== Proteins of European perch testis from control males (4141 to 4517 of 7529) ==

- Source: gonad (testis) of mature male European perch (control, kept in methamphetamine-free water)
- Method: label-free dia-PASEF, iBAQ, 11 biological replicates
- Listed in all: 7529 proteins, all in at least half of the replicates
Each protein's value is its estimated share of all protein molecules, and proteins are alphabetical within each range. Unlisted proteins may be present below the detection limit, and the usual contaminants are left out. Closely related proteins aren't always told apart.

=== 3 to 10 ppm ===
Inactive dual specificity phosphatase 27 (A0A484BY60); tRNA (cytosine(38)-C(5))-methyltransferase (A0A484C051); RRM domain-containing protein (A0A484C1G9); Transporter associated with antigen processing, subunit type t, teleost specific (A0A484C226); Leucine-rich repeat-containing protein 39 (A0A484C320); SAM domain-containing protein (A0A484C3B8); ABC transporter domain-containing protein (A0A484C5B2); VWFA domain-containing protein (A0A484C6E2); LTD domain-containing protein (A0A484C7W2); Atypical kinase COQ8A, mitochondrial (A0A484C8G9); RNA-binding protein Luc7-like 1 (A0A484C8T9); Neuroendocrine protein 7B2 (A0A484C9N4).
Dystonin (A0A484CB42); 5,6-dihydroxyindole-2-carboxylic acid oxidase (A0A484CCH2); RNA helicase (A0A484CDX9); Cyclin-like domain-containing protein (A0A484CDY1); MAM domain-containing protein (A0A484CE26); RING-type domain-containing protein (A0A484CEM5); LRRCT domain-containing protein (A0A484CFF0); Membrane bound O-acyltransferase domain containing 2b (A0A484CFT5); Cerebellar degeneration-related protein 2a (A0A484CG54); polynucleotide adenylyltransferase (A0A484CGF9); Myosin motor domain-containing protein (A0A484CGP7); adenylate cyclase (A0A484CGU4).
Protein kinase domain-containing protein (A0A484CH55); RNA helicase (A0A484CII2); Ig-like domain-containing protein (A0A484CJ01); RING-type E3 ubiquitin transferase (A0A484CK63); DUF4683 domain-containing protein (A0A484CKA2); Acetyl-coenzyme A synthetase (A0A484CKM8); Kinesin motor domain-containing protein (A0A484CL74); Hypoxia up-regulated protein 1 (A0A484CLC9); ethanolamine-phosphate cytidylyltransferase (A0A484CLP3); Histone acetyltransferase (A0A484CLR1); Cyclic nucleotide-binding domain-containing protein (A0A484CLX7); Rho-associated protein kinase (A0A484CQ27).
non-specific serine/threonine protein kinase (A0A484CSA2); THAP-type domain-containing protein (A0A484CSH4); Protein arginine N-methyltransferase 5 (A0A484CU42); NR LBD domain-containing protein (A0A484CV65); TRAF3-interacting protein 1 N-terminal domain-containing protein (A0A484CVZ1); RING-type E3 ubiquitin transferase (A0A484CX87); C2H2-type domain-containing protein (A0A484CX89); Uncharacterized protein (A0A484CX97); Collagen beta(1-O)galactosyltransferase 2 (A0A484CZJ6); Anosmin 1b (A0A484D0I8); G1/S-specific cyclin-D2 (A0A484D197); Ubiquitin carboxyl-terminal hydrolase MINDY (A0A484D1E8).
Uncharacterized protein (A0A484D2G4); FIP-RBD domain-containing protein (A0A484D3S9); Kinesin motor domain-containing protein (A0A484D3V2); KAT8 regulatory NSL complex subunit 2 (A0A484D469); Myosin motor domain-containing protein (A0A484D4G8); LRRNT domain-containing protein (A0A484D5J7); SAM domain-containing protein (A0A484D5N4); Kinesin motor domain-containing protein (A0A484D5V7); Fibronectin type-III domain-containing protein (A0A484D718); RNA helicase (A0A484D7C9); C2H2-type domain-containing protein (A0A484D7W8); CXXC-type zinc finger protein 1 (A0A484D901).
Zinc finger and BTB domain-containing protein 7B (A0A484D946); Pyruvate kinase (A0A484D9B5); RAB, member RAS oncogene family-like 6b (A0A484DA30); non-specific serine/threonine protein kinase (A0A484DAA7); Synapsin-1 (A0A484DAT1); Protein kinase domain-containing protein (A0A484DB08); Hexosyltransferase (A0A484DBS3); protein-tyrosine-phosphatase (A0A484DCR6); Long-chain-fatty-acid--CoA ligase (A0A484DF30); Exportin-2 (A0A484DFN0); C2 domain-containing protein (A0A484DGM4); UBA domain-containing protein (A0A484DH60).
Dedicator of cytokinesis protein 10 (A0A484DHE9); Ubiquitin carboxyl-terminal hydrolase 16 (A0A484DI36); Rho guanine nucleotide exchange factor 12 (A0A484DIC9); HELP domain-containing protein (A0A484DJ86); Homeobox protein cut-like (A0A484DJP5); Fringe-like glycosyltransferase domain-containing protein (A0A484DJQ7); RING-type E3 ubiquitin transferase (A0A484DJV8); Wiskott-Aldrich syndrome protein family member (A0A484DJZ7); Calx-beta domain-containing protein (A0A484DJZ8); VHS domain-containing protein (A0A484DKK4); Calponin-homology (CH) domain-containing protein (A0A484DKL3); Uncharacterized protein (A0A484DL21).
Voltage-dependent P/Q-type calcium channel subunit alpha-1A (A0A484DML1); Tripeptidyl-peptidase 2 (A0A484DNV7); AXH domain-containing protein (A0A484DNX8); Rhodanese domain-containing protein (A0A484DPJ6); LARGE xylosyl- and glucuronyltransferase 2 (A0A484DPK7); Protein regulator of cytokinesis 1 (A0A484DPR7); Fibrillin 1 (A0A484DQX9); Cysteine--tRNA ligase, cytoplasmic (A0A484DSN8); Carbohydrate sulfotransferase (A0A6A5DN20); Methyltransferase like 4 (A0A6A5DPD4); BAG family molecular chaperone regulator 5 (A0A6A5DQJ0); Vitamin K-dependent gamma-carboxylase (A0A6A5DU08).
FH2 domain-containing protein (A0A6A5DU48); PWWP domain-containing protein (A0A6A5DUU0); Peptidase metallopeptidase domain-containing protein (A0A6A5DVK2); Myosin tail domain-containing protein (A0A6A5DW06); Brain-specific angiogenesis inhibitor 1-associated protein 2-like protein 2 (A0A6A5DW18); CARD domain-containing protein (A0A6A5DWS8); Chromo domain-containing protein (A0A6A5DYX8); C2H2-type domain-containing protein (A0A6A5E039); non-specific serine/threonine protein kinase (A0A6A5E1J7); SEA domain-containing protein (A0A6A5E212); Metalloreductase STEAP2 (A0A6A5E3S1); Choline/carnitine acyltransferase domain-containing protein (A0A6A5E4B2).
Rho GTPase-activating protein 29 (A0A6A5E4C2); Wiskott-Aldrich syndrome protein family member (A0A6A5E4C3); Tensin-3 (A0A6A5E563); Transcription factor E2-alpha (A0A6A5E5I1); Lactosylceramide alpha-2,3-sialyltransferase (A0A6A5E5Z3); TSG101 and ALIX binding domain-containing protein (A0A6A5E6H9); BTB domain-containing protein (A0A6A5E6Z7); WD repeat-containing protein 20 (A0A6A5E8V6); Transforming growth factor beta-1-induced transcript 1 protein (A0A6A5E9X0); Golgin subfamily A conserved domain-containing protein (A0A6A5EA17); ABC transporter domain-containing protein (A0A6A5EA28); Shisa family member 2b (A0A6A5EAB4).
FERM domain-containing protein (A0A6A5EBX3); von Willebrand factor A domain-containing protein 2 (A0A6A5ECP0); Long-chain specific acyl-CoA dehydrogenase, mitochondrial (A0A6A5EDH9); Tectonin beta-propeller repeat-containing protein 1 (A0A6A5EDT6); Lethal giant larvae homologue 2 domain-containing protein (A0A6A5EE35); Fork-head domain-containing protein (A0A6A5EE99); 2-hydroxyacyl-CoA lyase (A0A6A5EES6); Adenosine deaminase RNA specific (A0A6A5EFH0); Conserved oligomeric Golgi complex subunit 5 (A0A6A5EFK9); Enoyl-[acyl-carrier-protein] reductase, mitochondrial (A0A6A5EFU6); RING-type domain-containing protein (A0A6A5EGJ0); Spermatid perinuclear RNA-binding protein (A0A6A5EGL2).
Death domain-containing protein (A0A6A5EIF6); Metavinculin (A0A6A5EIF9); Insulin receptor substrate 1 (A0A6A5EIG1); PID domain-containing protein (A0A6A5EIX3); Transient receptor ion channel domain-containing protein (A0A6A5EIX6); Integrator complex subunit 2 (A0A6A5EIZ6); protein kinase C (A0A6A5EJK1); mRNA export factor GLE1 (A0A6A5EJY7); Valine--tRNA ligase (A0A6A5EJZ1); Protein kinase domain-containing protein (A0A6A5EK34); CSC1/OSCA1-like cytosolic domain-containing protein (A0A6A5EKH1); G-patch domain-containing protein (A0A6A5EKI1).
Tyrosine-protein kinase (A0A6A5EL47); Tektin-2 (A0A6A5ELN5); Fibronectin type-III domain-containing protein (A0A6A5ELS9); DH domain-containing protein (A0A6A5ELX0); RING finger protein 17 (A0A6A5EPE5); Transcriptional adapter 3 (A0A6A5EPQ2); HP domain-containing protein (A0A6A5EQ29); C1q domain-containing protein (A0A6A5ERN9); PPM-type phosphatase domain-containing protein (A0A6A5ES11); hexokinase (A0A6A5ETW7); Uncharacterized protein (A0A6A5EVB0); Circadian locomoter output cycles protein kaput (A0A6A5EVM7).
Ion transport domain-containing protein (A0A6A5EW58); Serine/threonine protein phosphatase 2A regulatory subunit (A0A6A5EWQ4); Calx-beta domain-containing protein (A0A6A5EX16); RING-type domain-containing protein (A0A6A5EYK3); DNA replication licensing factor MCM6 (A0A6A5EYV2); non-specific serine/threonine protein kinase (A0A6A5EZF0); Cullin family profile domain-containing protein (A0A6A5EZS5); GTPase activating protein (SH3 domain) binding protein 1 (A0A6A5F147); Anion exchange protein (A0A6A5F181); Myosin motor domain-containing protein (A0A6A5F1A3); Protein LYRIC (A0A6A5F2H0); Polypeptide N-acetylgalactosaminyltransferase (A0A6A5F2U4).
Rap guanine nucleotide exchange factor 5 (A0A6A5F3H3); Catenin (Cadherin-associated protein), delta 2b (A0A6A5F4E1); Transporter (A0A6A5F4F5); Metabotropic glutamate receptor 3 (A0A6A5F4S7); Ras-GAP domain-containing protein (A0A6A5F4Z9); Phospholipid-transporting ATPase (A0A6A5F5D6); UBR-type domain-containing protein (A0A6A5F704); Ras-GEF domain-containing protein (A0A6A5F720); Ig-like domain-containing protein (A0A6A5F7A8); Protection of telomeres protein 1 (A0A6A5F7M5); Olfactomedin-like domain-containing protein (A0A6A5F7Y2); PID domain-containing protein (A0A6A5F810).
Coiled-coil domain-containing protein 181 (A0A6A5F8Q9); HMG box-containing protein 1 (A0A6A5F8S8); Membrane-organizing extension spike protein (A0A6A5F8V5); SWI/SNF complex subunit SMARCC2 (A0A6A5F8Z6); Protein kinase domain-containing protein (A0A6A5F9L0); receptor protein serine/threonine kinase (A0A6A5F9U9); Flavin-containing monooxygenase (A0A6A5FA12); Fibrillar collagen NC1 domain-containing protein (A0A6A5FAP4); G-protein coupled receptors family 3 profile domain-containing protein (A0A6A5FAT3); FERM domain-containing protein (A0A6A5FB05); C2 domain-containing protein (A0A6A5FB76); Cleavage and polyadenylation specificity factor subunit 5 (A0A6A5FC82).
Dynein axonemal assembly factor 4 (A0A6A5FC99); Sodium/potassium-transporting ATPase subunit alpha (A0A6A5FDZ7); HECT domain-containing protein (A0A6A5FE80); SWIM-type domain-containing protein (A0A6A5FEB6); IF rod domain-containing protein (A0A6A5FEG6); Uncharacterized protein (A0A6A5FEJ5); Coiled-coil domain-containing protein 30 (A0A6A5FG57); BTB domain-containing protein (A0A6A5FGB6); IF rod domain-containing protein (A0A6A5FGC4); Peptidase metallopeptidase domain-containing protein (A0A6A5FH34); SRP54-type proteins GTP-binding domain-containing protein (A0A6A5FH42); DUF5745 domain-containing protein (A0A6A5FHA6).
CARD domain-containing protein (A0A6A5FHB7); Uncharacterized protein (A0A6A5FHJ9); Xylosyltransferase 1 (A0A6A5FJ38); Myogenesis-regulating glycosidase (A0A6A5FJB7); Calcium-transporting ATPase (A0A6A5FJC8); Potassium voltage-gated channel subfamily B member 1 (A0A6A5FK56); Golgi apparatus protein 1 (A0A6A5FKW6); HP domain-containing protein (A0A6A5FL21); ELKS/RAB6-interacting/CAST family member 2 (A0A6A5FLZ5); Cleavage stimulation factor 50 kDa subunit (A0A6A5FMQ5); Alpha-mannosidase (A0A6A5FN77); Uncharacterized protein (A0A6A5FND7).
Eukaryotic translation initiation factor 4 gamma 2 (A0A6A5FNQ6); Neuronal tyrosine-phosphorylated phosphoinositide-3-kinase adapter N-terminal domain-containing protein (A0A6A5FP00); Fructose-bisphosphate aldolase (A0A6A5FP57); AIG1-type G domain-containing protein (A0A6A5FQP3); Kinesin motor domain-containing protein (A0A6A5FQT2); Polypeptide N-acetylgalactosaminyltransferase (A0A6A5FR47); Roundabout, axon guidance receptor, homolog 1 (Drosophila) (A0A6A5FRB5); Beta-galactosidase (A0A6A5FRL9); PH domain-containing protein (A0A6A5FRT3); VWFA domain-containing protein (A0A6A5FS87); Protein phosphatase 1 regulatory subunit (A0A6A5FSA9); Transmembrane channel-like protein (EPR50_G00001230).
Programmed cell death protein 7 (EPR50_G00001610); Circadian associated repressor of transcription (EPR50_G00008730); REST corepressor 3 (EPR50_G00010260); microtubule-severing ATPase (EPR50_G00010380); B box-type domain-containing protein (EPR50_G00010760); C2H2 AKAP95-type domain-containing protein (EPR50_G00012380); tRNA-binding domain-containing protein (EPR50_G00018250); Regulator of G-protein signaling 12b (EPR50_G00019590); Platelet-derived growth factor (PDGF) family profile domain-containing protein (EPR50_G00021330); Uncharacterized protein (EPR50_G00021590); FAM124 domain-containing protein (EPR50_G00026780); Zinc finger and BTB domain containing 40 (EPR50_G00033920).
IMD domain-containing protein (EPR50_G00044990); Voltage-dependent N-type calcium channel subunit alpha (EPR50_G00047390); ELMO domain-containing protein (EPR50_G00057110); Cyclic AMP-responsive element-binding protein 3-like protein 4 (EPR50_G00058890); Short myomegalin-like EB1 binding protein N-terminal domain-containing protein (EPR50_G00060850); glutamine--tRNA ligase (EPR50_G00074750); MBD domain-containing protein (EPR50_G00081670); CARMIL C-terminal domain-containing protein (EPR50_G00083050); RHD domain-containing protein (EPR50_G00092570); BAT2 N-terminal domain-containing protein (EPR50_G00095240); MCF.2 cell line derived transforming sequence-like 2 (EPR50_G00095920); BTB domain-containing protein (EPR50_G00100420).
Leucine rich adaptor protein 1 (EPR50_G00101460); G-protein coupled receptors family 1 profile domain-containing protein (EPR50_G00103860); Serpin domain-containing protein (EPR50_G00103890); Biorientation of chromosomes in cell division protein 1-like 1 (EPR50_G00105660); SprT-like domain-containing protein (EPR50_G00109390); RING-type domain-containing protein (EPR50_G00111550); Synaptotagmin-like protein 5 (EPR50_G00116820); Glutamine amidotransferase type-2 domain-containing protein (EPR50_G00121220); UBX domain-containing protein (EPR50_G00125550); Phosphodiesterase (EPR50_G00126920); HMG box domain-containing protein (EPR50_G00133050); CID domain-containing protein (EPR50_G00142890).
HMG box domain-containing protein (EPR50_G00145730); AAA+ ATPase domain-containing protein (EPR50_G00150480); Uncharacterized protein (EPR50_G00153530); BAH domain-containing protein (EPR50_G00158060); Polycomb protein VEFS-Box domain-containing protein (EPR50_G00162110); CASK interacting protein 1 (EPR50_G00162540); Protein CASC3 (EPR50_G00164490); DNA-directed DNA/RNA polymerase mu (EPR50_G00172460); Anaphase-promoting complex subunit 4-like WD40 domain-containing protein (EPR50_G00182120); Anaphylatoxin-like domain-containing protein (EPR50_G00182610); C2H2-type domain-containing protein (EPR50_G00185600); Calponin-homology (CH) domain-containing protein (EPR50_G00188710).
C2 domain-containing protein (EPR50_G00189850); N-acetyltransferase domain-containing protein (EPR50_G00190700); Uncharacterized protein (EPR50_G00190820); Connector enhancer of kinase suppressor of ras 3 (EPR50_G00191770); Ig-like domain-containing protein (EPR50_G00191950); Collagen IV NC1 domain-containing protein (EPR50_G00194640); Ig-like domain-containing protein (EPR50_G00194700); RING-type domain-containing protein (EPR50_G00195330); Uncharacterized protein (EPR50_G00200860); Rho-GAP domain-containing protein (EPR50_G00203440); Uncharacterized protein (EPR50_G00210320); DNA mismatch repair protein (EPR50_G00212450).
PH domain-containing protein (EPR50_G00215190); Rho GTPase-activating protein 29 (EPR50_G00222500); Phosphodiesterase (EPR50_G00224280); Fibrillar collagen NC1 domain-containing protein (EPR50_G00236290); C2H2-type domain-containing protein (PFLUV_G00014250); DUF6729 domain-containing protein (PFLUV_G00015160); B30.2/SPRY domain-containing protein (PFLUV_G00015490); Uncharacterized protein (PFLUV_G00017030); F-box domain-containing protein (PFLUV_G00019210); VIT domain-containing protein (PFLUV_G00019710); [histone H3]-lysine(4) N-methyltransferase (PFLUV_G00022030); DDE-1 domain-containing protein (PFLUV_G00026060).
RING-type E3 ubiquitin transferase (PFLUV_G00030630); Tyrosine-protein kinase (PFLUV_G00032980); Otogelin (PFLUV_G00036070); C2H2-type domain-containing protein (PFLUV_G00040020); non-specific serine/threonine protein kinase (PFLUV_G00054180); F-box domain-containing protein (PFLUV_G00071420); Cytoskeleton-associated protein 2 C-terminal domain-containing protein (PFLUV_G00074570); Myb/SANT-like DNA-binding domain-containing protein (PFLUV_G00075060); Uncharacterized protein (PFLUV_G00075370); Gasdermin pore forming domain-containing protein (PFLUV_G00083970); PIPK domain-containing protein (PFLUV_G00084990); DH domain-containing protein (PFLUV_G00087380).
RING-type domain-containing protein (PFLUV_G00092930); Diacylglycerol kinase (PFLUV_G00093200); Protein kinase domain-containing protein (PFLUV_G00094160); Cadherin-1 (PFLUV_G00096760); PH domain-containing protein (PFLUV_G00104470); PDZ domain-containing protein (PFLUV_G00105050); Fibrillar collagen NC1 domain-containing protein (PFLUV_G00107590); Pyrin domain-containing protein (PFLUV_G00113180); Carrier domain-containing protein (PFLUV_G00114970); Uncharacterized protein (PFLUV_G00116050); Protein FAM196B (PFLUV_G00123330); Uncharacterized protein (PFLUV_G00124120).
Uncharacterized protein (PFLUV_G00125740); Non-specific serine/threonine protein kinase (PFLUV_G00127770); B30.2/SPRY domain-containing protein (PFLUV_G00128610); C2H2-type domain-containing protein (PFLUV_G00128810); Trimethylguanosine synthase (PFLUV_G00129810); Tetratricopeptide SHNi-TPR domain-containing protein (PFLUV_G00132370); Collagen IV NC1 domain-containing protein (PFLUV_G00136580); Contactin associated protein like 3 (PFLUV_G00139930); CASP8 and FADD-like apoptosis regulator (PFLUV_G00143930); VWFA domain-containing protein (PFLUV_G00152610); Thrombospondin-like N-terminal domain-containing protein (PFLUV_G00153900); Biotinidase (PFLUV_G00154710).
TFIIS N-terminal domain-containing protein (PFLUV_G00159140); SMB domain-containing protein (PFLUV_G00160400); Uncharacterized protein (PFLUV_G00160820); tRNA methyltransferase 10 homolog A (PFLUV_G00162120); NACHT domain-containing protein (PFLUV_G00162490); VPS9 domain-containing protein (PFLUV_G00167130); protein kinase C (PFLUV_G00167180); Ig-like domain-containing protein (PFLUV_G00170320); RING-type E3 ubiquitin transferase (PFLUV_G00170810); C2H2-type domain-containing protein (PFLUV_G00171370); B30.2/SPRY domain-containing protein (PFLUV_G00171430); PWWP domain-containing protein (PFLUV_G00171840).
Mitogen-activated protein kinase (PFLUV_G00172170); Phosphoinositide 3-kinase regulatory subunit 5 (PFLUV_G00172880); BAH domain-containing protein (PFLUV_G00173830); J domain-containing protein (PFLUV_G00176810); RNA helicase (PFLUV_G00179460); Peptidase A2 domain-containing protein (PFLUV_G00184520); Uncharacterized protein (PFLUV_G00185190); AF4/FMR2 C-terminal homology domain-containing protein (PFLUV_G00189630); Histone-lysine N-methyltransferase (PFLUV_G00199010); M-phase phosphoprotein 9 (PFLUV_G00205050); Helicase POLQ-like (PFLUV_G00206160); WH1 domain-containing protein (PFLUV_G00208490).
N-acetyltransferase domain-containing protein (PFLUV_G00215900); Protein arginine methyltransferase NDUFAF7 (PFLUV_G00217180); CEP170 C-terminal domain-containing protein (PFLUV_G00218280); C2H2-type domain-containing protein (PFLUV_G00218870); Protein Jade-1 (PFLUV_G00228950); Collagen (PFLUV_G00235340); Macoilin (PFLUV_G00235740); Multiple inositol polyphosphate phosphatase 1 (PFLUV_G00238710); F-box domain-containing protein (PFLUV_G00241000); RH2 domain-containing protein (PFLUV_G00247940); Plakophilin 2 (PFLUV_G00264820); Uncharacterized protein (PFLUV_G00267670).
PDZ domain-containing protein (PFLUV_G00269830); C2H2-type domain-containing protein (PFLUV_G00273340); Dystrophin (PFLUV_G00274220); CRAL-TRIO domain-containing protein (PFLUV_G00278030); DH domain-containing protein (PFLUV_G00278280).